Title: dGTP

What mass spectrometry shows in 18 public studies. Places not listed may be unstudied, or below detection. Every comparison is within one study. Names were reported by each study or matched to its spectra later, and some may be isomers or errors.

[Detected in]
kidney (Mus musculus); 3 studies
cultured cells (Saccharomyces cerevisiae); 2 studies
cultured cells (Bacillus subtilis); 1 study
keratinocytes (Homo sapiens); 1 study
MCF-7 cells (Homo sapiens); 1 study
HaCaT cells (Homo sapiens); 1 study
ICC21 cells (Homo sapiens); 1 study
MDA-MB-231 cells (Homo sapiens); 1 study
PC-3 cells (Homo sapiens); 1 study
stress erythroid progenitors (Mus musculus); 1 study
hematopoietic stem and progenitor cells (Mus musculus); 1 study
CD8+ T cells (Mus musculus); 1 study
heart (Mus musculus); 1 study
skeletal muscle (Mus musculus); 1 study
cultured cells (Porphyromonas gingivalis); 1 study

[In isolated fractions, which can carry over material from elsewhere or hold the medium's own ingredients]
cardiac fibroblasts, culture medium (Homo sapiens); 1 study

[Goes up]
2 h after SAM withdrawal vs 0 h [SAM1 SAM2 double-knockout Saccharomyces cerevisiae cells (CEN.PK)]: 2.1x (n=3)
6 h after SAM withdrawal vs 0 h [SAM1 SAM2 double-knockout Saccharomyces cerevisiae cells (CEN.PK)]: 3.8x (n=3)
15 h after SAM withdrawal vs 0 h [SAM1 SAM2 double-knockout Saccharomyces cerevisiae cells (CEN.PK)]: 3x (n=3)
p38 gamma knockdown vs scrambled control [human MDA-MB-231 breast cancer cells]: 2x (n=10)

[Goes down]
codY mutant vs wild type, 6 h [Staphylococcus aureus UAMS-1 cells grown in TSB with 14 mM glucose]: 1.5x (n=3)
0.15 mM MnCl2 for 60 min vs untreated, yqgC sodA deletion [Bacillus subtilis CU1065 cells grown in LB]: 2.6x (n=3)
fluid shear stress (10 pulses) vs unsheared suspension control [human MDA-MB-231 breast cancer cells]: 2.2x (n=4)